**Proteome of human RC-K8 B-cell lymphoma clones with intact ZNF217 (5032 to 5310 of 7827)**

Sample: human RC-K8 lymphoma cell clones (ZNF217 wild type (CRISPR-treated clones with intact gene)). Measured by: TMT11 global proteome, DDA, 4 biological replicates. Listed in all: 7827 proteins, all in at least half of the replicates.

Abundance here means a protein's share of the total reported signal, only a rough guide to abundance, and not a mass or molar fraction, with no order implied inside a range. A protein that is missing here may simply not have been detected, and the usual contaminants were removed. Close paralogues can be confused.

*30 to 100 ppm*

| Gene name | Description |
| --- | --- |
| ABCB7 | Iron-sulfur clusters transporter ABCB7, mitochondrial |
| ABCB8 | Mitochondrial potassium channel ATP-binding subunit |
| ABCD1 | ATP-binding cassette sub-family D member 1 |
| ADISSP | Adipose-secreted signaling protein |
| AHNAK | Neuroblast differentiation-associated protein AHNAK |
| ALS2 | Alsin |
| AMDHD2 | N-acetylglucosamine-6-phosphate deacetylase |
| ANGEL2 | Protein angel homolog 2 |
| ANO10 | Anoctamin-10 |
| ANTKMT | Adenine nucleotide translocase lysine N-methyltransferase |
| AP1G2 | AP-1 complex subunit gamma-like 2 |
| AP4B1 | AP-4 complex subunit beta-1 |
| AP5B1 | AP-5 complex subunit beta-1 |
| ARHGAP26 | Rho GTPase-activating protein 26 |
| ARHGEF40 | Rho guanine nucleotide exchange factor 40 |
| ARL14EP | ARL14 effector protein |
| ARPC1A | Actin-related protein 2/3 complex subunit 1A |
| ARPP19 | cAMP-regulated phosphoprotein 19 |
| ASF1A | Histone chaperone ASF1A |
| ATP5MG | ATP synthase F(0) complex subunit g, mitochondrial |
| ATP5MJ | ATP synthase F(0) complex subunit j, mitochondrial |
| ATP6AP2 | Renin receptor |
| ATP6V1F | V-type proton ATPase subunit F |
| AUTS2 | Autism susceptibility gene 2 protein |
| B3GAT3 | Galactosylgalactosylxylosylprotein 3-beta-glucuronosyltransferase 3 |
| BAD | Bcl2-associated agonist of cell death |
| BAG4 | BAG family molecular chaperone regulator 4 |
| BCAR1 | Breast cancer anti-estrogen resistance protein 1 |
| BCL3 | B-cell lymphoma 3 protein |
| BICD1 | Protein bicaudal D homolog 1 |
| BLTP3B | Bridge-like lipid transfer protein family member 3B |
| BLVRB | Flavin reductase (NADPH) |
| BOLA3 | BolA-like protein 3 |
| BORCS5 | BLOC-1-related complex subunit 5 |
| BRD9 | Bromodomain-containing protein 9 |
| BRIP1 | Fanconi anemia group J protein |
| BRPF3 | Bromodomain and PHD finger-containing protein 3 |
| BUB1 | Mitotic checkpoint serine/threonine-protein kinase BUB1 |
| C11orf68 | UPF0696 protein C11orf68 |
| C8orf33 | UPF0488 protein C8orf33 |
| C8orf76/ZHX1-C8orf76 | Uncharacterized protein C8orf76 |
| CABLES1 | CDK5 and ABL1 enzyme substrate 1 |
| CBX6 | Chromobox protein homolog 6 |
| CD82 | CD82 antigen |
| CD99L2 | CD99 antigen-like protein 2 |
| CDC42SE2 | CDC42 small effector protein 2 |
| CDC7 | Cell division cycle 7-related protein kinase |
| CDKN1A | Cyclin-dependent kinase inhibitor 1 |
| CENPK | Centromere protein K |
| CEP76 | Centrosomal protein of 76 kDa |
| CFAP20 | Cilia- and flagella-associated protein 20 |
| CHCHD10 | Coiled-coil-helix-coiled-coil-helix domain-containing protein 10, mitochondrial |
| CIAO2B | Cytosolic iron-sulfur assembly component 2B |
| CLEC2D | C-type lectin domain family 2 member D |
| CLK1 | Dual specificity protein kinase CLK1 |
| COQ7 | NADPH-dependent 3-demethoxyubiquinone 3-hydroxylase, mitochondrial |
| COQ8B | Atypical kinase COQ8B, mitochondrial |
| COX15 | Heme A synthase COX15 |
| COX20 | Cytochrome c oxidase assembly protein COX20, mitochondrial |
| CREM | cAMP-responsive element modulator |
| CRIPT | Cysteine-rich PDZ-binding protein |
| CTBS | Di-N-acetylchitobiase |
| CTDSPL2 | CTD small phosphatase-like protein 2 |
| DBF4 | Protein DBF4 homolog A |
| DCAF11 | DDB1- and CUL4-associated factor 11 |
| DCAF16 | DDB1- and CUL4-associated factor 16 |
| DDHD1 | Phospholipase DDHD1 |
| DHRS4 | Dehydrogenase/reductase SDR family member 4 |
| DMAC2L | ATP synthase subunit s, mitochondrial |
| DNAJC6 | Auxilin |
| DNPH1 | 5-hydroxymethyl-dUMP N-hydrolase |
| DUS4L | tRNA-dihydrouridine(20a/20b) synthase [NAD(P)+]-like |
| DUSP3 | Dual specificity protein phosphatase 3 |
| EAPP | E2F-associated phosphoprotein |
| EPB41L4B | Band 4.1-like protein 4B |
| ERGIC2 | Endoplasmic reticulum-Golgi intermediate compartment protein 2 |
| ESPNL | Espin-like protein |
| EXOC6B | Exocyst complex component 6B |
| FADD | FAS-associated death domain protein |
| FAM169A | Soluble lamin-associated protein of 75 kDa |
| FAM177A1 | Protein FAM177A1 |
| FAM53B | Protein FAM53B |
| FARS2 | Phenylalanine--tRNA ligase, mitochondrial |
| FBXO46 | F-box only protein 46 |
| FCF1 | rRNA-processing protein FCF1 homolog |
| FPGS | Folylpolyglutamate synthase, mitochondrial |
| FYCO1 | FYVE and coiled-coil domain-containing protein 1 |
| GATAD1 | GATA zinc finger domain-containing protein 1 |
| GCAT | 2-amino-3-ketobutyrate coenzyme A ligase, mitochondrial |
| GEMIN8 | Gem-associated protein 8 |
| GEN1 | Flap endonuclease GEN homolog 1 |
| GLIPR2 | Golgi-associated plant pathogenesis-related protein 1 |
| GLTP | Glycolipid transfer protein |
| GMEB1 | Glucocorticoid modulatory element-binding protein 1 |
| GNB2 | Guanine nucleotide-binding protein G(I)/G(S)/G(T) subunit beta-2 |
| GORASP2 | Golgi reassembly-stacking protein 2 |
| GPAA1 | GPI-anchor transamidase component GPAA1 |
| GPATCH2 | G patch domain-containing protein 2 |
| GPBP1L1 | Vasculin-like protein 1 |
| GPN2 | GPN-loop GTPase 2 |
| GRPEL2 | GrpE protein homolog 2, mitochondrial |
| GSTZ1 | Maleylacetoacetate isomerase |
| HDHD3 | Haloacid dehalogenase-like hydrolase domain-containing protein 3 |
| HEBP1 | Heme-binding protein 1 |
| HIVEP1 | Zinc finger protein 40 |
| HLCS | Biotin--protein ligase |
| HMG20B | SWI/SNF-related matrix-associated actin-dependent regulator of chromatin subfamily E member 1-related |
| HOMER1 | Homer protein homolog 1 |
| HPCAL1/HPCA | Hippocalcin-like protein 1 |
| HSDL1 | Inactive hydroxysteroid dehydrogenase-like protein 1 |
| HSPE1-MOB4 | 10 kDa heat shock protein, mitochondrial |
| HYLS1 | Centriolar and ciliogenesis-associated protein HYLS1 |
| IFT27 | Intraflagellar transport protein 27 homolog |
| IFT80/TRIM59 | Intraflagellar transport protein 80 homolog |
| ING1 | Inhibitor of growth protein 1 |
| INO80E | INO80 complex subunit E |
| INPP5B | Type II inositol 1,4,5-trisphosphate 5-phosphatase |
| INTS8 | Integrator complex subunit 8 |
| IPO13 | Importin-13 |
| IQCB1 | IQ calmodulin-binding motif-containing protein 1 |
| JUNB | Transcription factor JunB |
| JUND | Transcription factor JunD |
| KCTD10 | BTB/POZ domain-containing adapter for CUL3-mediated RhoA degradation protein 3 |
| KCTD9 | BTB/POZ domain-containing protein KCTD9 |
| KDSR | 3-ketodihydrosphingosine reductase |
| KIRREL2 | Kin of IRRE-like protein 2 |
| KLF12 | Krueppel-like factor 12 |
| LETMD1 | LETM1 domain-containing protein 1 |
| LIAT1 | Protein LIAT1 |
| LIMK1 | LIM domain kinase 1 |
| LPGAT1 | Acyl-CoA:lysophosphatidylglycerol acyltransferase 1 |
| LSM6 | U6 snRNA-associated Sm-like protein LSm6 |
| MAD2L1 | Mitotic spindle assembly checkpoint protein MAD2A |
| MAGED1 | Melanoma-associated antigen D1 |
| MAX | Protein max |
| MBIP | MAP3K12-binding inhibitory protein 1 |
| MCM8 | DNA helicase MCM8 |
| MEF2B | Myocyte-specific enhancer factor 2B |
| MGAT5 | Alpha-1,6-mannosylglycoprotein 6-beta-N-acetylglucosaminyltransferase A |
| MINDY3 | Ubiquitin carboxyl-terminal hydrolase MINDY-3 |
| MNT | Max-binding protein MNT |
| MOCS2 | Molybdopterin synthase catalytic subunit |
| MPST | 3-mercaptopyruvate sulfurtransferase |
| MRPL22 | Large ribosomal subunit protein uL22m |
| MRPL32 | Large ribosomal subunit protein bL32m |
| MRPL57 | Large ribosomal subunit protein mL63 |
| MTA3 | Metastasis-associated protein MTA3 |
| MTERF3 | Transcription termination factor 3, mitochondrial |
| MTF2 | Metal-response element-binding transcription factor 2 |
| MTHFR | Methylenetetrahydrofolate reductase (NADPH) |
| MTMR14 | Phosphatidylinositol-3,5-bisphosphate 3-phosphatase MTMR14 |
| NARF | Nuclear prelamin A recognition factor |
| NCKIPSD | NCK-interacting protein with SH3 domain |
| NDUFAF3 | NADH dehydrogenase [ubiquinone] 1 alpha subcomplex assembly factor 3 |
| NDUFS6 | NADH dehydrogenase [ubiquinone] iron-sulfur protein 6, mitochondrial |
| NEK3 | Serine/threonine-protein kinase Nek3 |
| NEK4 | Serine/threonine-protein kinase Nek4 |
| NEMP1 | Nuclear envelope integral membrane protein 1 |
| NGRN | Neugrin |
| NIP7 | 60S ribosome subunit biogenesis protein NIP7 homolog |
| NISCH | Nischarin |
| NUB1 | NEDD8 ultimate buster 1 |
| OAS3 | 2'-5'-oligoadenylate synthase 3 |
| OCC1 | Overexpressed in colon carcinoma 1 protein |
| ORC5 | Origin recognition complex subunit 5 |
| PAAF1 | Proteasomal ATPase-associated factor 1 |
| PALS1 | Protein PALS1 |
| PARP2 | Poly [ADP-ribose] polymerase 2 |
| PATJ | InaD-like protein |
| PDE5A | cGMP-specific 3',5'-cyclic phosphodiesterase |
| PDRG1 | p53 and DNA damage-regulated protein 1 |
| PEX6 | Peroxisomal ATPase PEX6 |
| PFKM | ATP-dependent 6-phosphofructokinase, muscle type |
| PFN2 | Profilin-2 |
| PGRMC2 | Membrane-associated progesterone receptor component 2 |
| PIAS4 | E3 SUMO-protein ligase PIAS4 |
| PIGO | GPI ethanolamine phosphate transferase 3, catalytic subunit |
| PIP4P1 | Type 1 phosphatidylinositol 4,5-bisphosphate 4-phosphatase |
| PISD | Phosphatidylserine decarboxylase proenzyme, mitochondrial |
| PLEKHM2 | Pleckstrin homology domain-containing family M member 2 |
| PLIN2 | Perilipin-2 |
| POLL | DNA polymerase lambda |
| POLR3F | DNA-directed RNA polymerase III subunit RPC6 |
| POP4 | Ribonuclease P protein subunit p29 |
| PPIP5K1 | Inositol hexakisphosphate and diphosphoinositol-pentakisphosphate kinase 1 |
| PPP2R3C | Serine/threonine-protein phosphatase 2A regulatory subunit B'' subunit gamma |
| PPTC7 | Protein phosphatase PTC7 homolog |
| PRDM10 | PR domain zinc finger protein 10 |
| PRUNE1 | Exopolyphosphatase PRUNE1 |
| PTBP3 | Polypyrimidine tract-binding protein 3 |
| PTPN2 | Tyrosine-protein phosphatase non-receptor type 2 |
| PTPRA | Receptor-type tyrosine-protein phosphatase alpha |
| PWWP3A | PWWP domain-containing DNA repair factor 3A |
| RAB22A | Ras-related protein Rab-22A |
| RAB27A | Ras-related protein Rab-27A |
| RAB29 | Ras-related protein Rab-7L1 |
| RAB33A | Ras-related protein Rab-33A |
| RAB4B | Ras-related protein Rab-4B |
| RAB5A | Ras-related protein Rab-5A |
| RAD51 | DNA repair protein RAD51 homolog 1 |
| RAP2B | Ras-related protein Rap-2b |
| RBKS | Ribokinase |
| RBM8A | RNA-binding protein 8A |
| RFFL | E3 ubiquitin-protein ligase rififylin |
| RFX1 | MHC class II regulatory factor RFX1 |
| RHOC | Rho-related GTP-binding protein RhoC |
| RINT1 | RAD50-interacting protein 1 |
| RNF14 | E3 ubiquitin-protein ligase RNF14 |
| RNF185 | E3 ubiquitin-protein ligase RNF185 |
| RPL22L1 | Ribosomal protein eL22-like |
| RPL36AL | Ribosomal protein eL42-like |
| RPP30 | Ribonuclease P protein subunit p30 |
| SASH3 | SAM and SH3 domain-containing protein 3 |
| SCAMP2 | Secretory carrier-associated membrane protein 2 |
| SCARB1 | Scavenger receptor class B member 1 |
| SCRN2 | Secernin-2 |
| SDCBP | Syntenin-1 |
| SDCCAG8 | Serologically defined colon cancer antigen 8 |
| SDR39U1 | Epimerase family protein SDR39U1 |
| SELENOO | Protein adenylyltransferase SelO, mitochondrial |
| SERINC3 | Serine incorporator 3 |
| SGTB | Small glutamine-rich tetratricopeptide repeat-containing protein beta |
| SH2D2A | SH2 domain-containing protein 2A |
| SH2D3C | SH2 domain-containing protein 3C |
| SLC20A1 | Sodium-dependent phosphate transporter 1 |
| SLC25A20 | Mitochondrial carnitine/acylcarnitine carrier protein |
| SLC5A6 | Sodium-dependent multivitamin transporter |
| SLC7A5 | Large neutral amino acids transporter small subunit 1 |
| SLC7A6OS | Probable RNA polymerase II nuclear localization protein SLC7A6OS |
| SNAP47 | Synaptosomal-associated protein 47 |
| SNAPIN | SNARE-associated protein Snapin |
| SOS1 | Son of sevenless homolog 1 |
| SP2 | Transcription factor Sp2 |
| SPINT2 | Kunitz-type protease inhibitor 2 |
| ST6GAL1 | Beta-galactoside alpha-2,6-sialyltransferase 1 |
| STARD4 | StAR-related lipid transfer protein 4 |
| STIL | SCL-interrupting locus protein |
| STK38 | Serine/threonine-protein kinase 38 |
| STRADA | STE20-related kinase adapter protein alpha |
| SYPL1 | Synaptophysin-like protein 1 |
| TAOK2 | Serine/threonine-protein kinase TAO2 |
| TBP/TBPL2 | TATA-box-binding protein |
| TEDC1 | Tubulin epsilon and delta complex protein 1 |
| TFAP4 | Transcription factor AP-4 |
| TFDP1 | Transcription factor Dp-1 |
| TGFB1 | Transforming growth factor beta-1 proprotein |
| THOC7 | THO complex subunit 7 |
| TMA7/TMA7B | Translation machinery-associated protein 7 |
| TNFRSF10B | Tumor necrosis factor receptor superfamily member 10B |
| TNIP2 | TNFAIP3-interacting protein 2 |
| TOM1L2 | TOM1-like protein 2 |
| TRAF6 | TNF receptor-associated factor 6 |
| TRIM38 | E3 ubiquitin-protein ligase TRIM38 |
| TRMT13 | tRNA:m(4)X modification enzyme TRM13 homolog |
| TRNAU1AP | tRNA selenocysteine 1-associated protein 1 |
| TSR2 | Pre-rRNA-processing protein TSR2 homolog |
| UBAP1 | Ubiquitin-associated protein 1 |
| UBL7 | Ubiquitin-like protein 7 |
| UBTD2 | Ubiquitin domain-containing protein 2 |
| ULK3 | Serine/threonine-protein kinase ULK3 |
| UPF3A | Regulator of nonsense transcripts 3A |
| VPS41 | Vacuolar protein sorting-associated protein 41 homolog |
| WDR45 | WD repeat domain phosphoinositide-interacting protein 4 |
| WDR6 | tRNA (34-2'-O)-methyltransferase regulator WDR6 |
| XPR1 | Solute carrier family 53 member 1 |
| YAE1 | Protein YAE1 homolog |
| ZCCHC10 | Zinc finger CCHC domain-containing protein 10 |
| ZFAND3 | AN1-type zinc finger protein 3 |
| ZFTRAF1 | Zinc finger TRAF-type-containing protein 1 |
| ZMYM5 | Zinc finger MYM-type protein 5 |
| ZNF12 | Zinc finger protein 12 |
| ZNF131 | Zinc finger protein 131 |
| ZNF296 | Zinc finger protein 296 |
| ZNF417 | Zinc finger protein 417 |
| ZNF430 | Zinc finger protein 430 |
| ZNF526 | Zinc finger protein 526 |
| ZNF579 | Zinc finger protein 579 |
| ZNF593 | Zinc finger protein 593 |
| ZNHIT1 | Zinc finger HIT domain-containing protein 1 |